yugJ – Probable NADH-dependent butanol dehydrogenase 1 in Bacillus subtilis

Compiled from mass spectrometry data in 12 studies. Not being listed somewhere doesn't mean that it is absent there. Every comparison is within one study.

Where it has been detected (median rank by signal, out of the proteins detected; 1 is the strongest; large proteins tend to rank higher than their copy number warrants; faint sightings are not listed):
- spores and germinating cells — #24 of 1500 (1 study)
- spores — #58 of 1300 (1 study)
- pellicle biofilm — #260 of 2500 (1 study)
- cultured cells — #260 of 1700 (7 studies, 160 to 480)

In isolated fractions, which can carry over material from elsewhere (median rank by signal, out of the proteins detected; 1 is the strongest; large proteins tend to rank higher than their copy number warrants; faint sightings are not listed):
- cultured cells, soluble fraction — #180 of 1700 (1 study)
- cultured cells, cytosol — #230 of 930 (2 studies, 210 to 260)

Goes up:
- 3% ethanol (60 min) vs untreated, in Bacillus subtilis PY79 wild-type cells: 4.1× (n=3)
- 3% ethanol (60 min) vs untreated, in stressosome deletion strain, in Bacillus subtilis PY79 cells with clean deletion of rsbRA-rsbS and all other stressosome components: 3.9× (n=3)
- 3% ethanol (60 min) vs untreated, in rsbRA/rsbS stop-codon strain, in Bacillus subtilis PY79 cells with stop codons in rsbRA and rsbS and deletion of other stressosome components: 4.3× (n=3)
- 15 min at 54 °C vs before heat shock, wild type, in Bacillus subtilis cultures grown in LB medium at 37 °C: 2.2× (n=3)
- 30 min at 54 °C vs before heat shock, wild type, in Bacillus subtilis cultures grown in LB medium at 37 °C: 2.4× (n=3)
- 60 min at 54 °C vs before heat shock, wild type, in Bacillus subtilis cultures grown in LB medium at 37 °C: 1.9× (n=3)
- 15 min at 54 °C vs before heat shock, ymcA deletion, in Bacillus subtilis cultures grown in LB medium at 37 °C: 2.5× (n=3); this study has 2 more such comparisons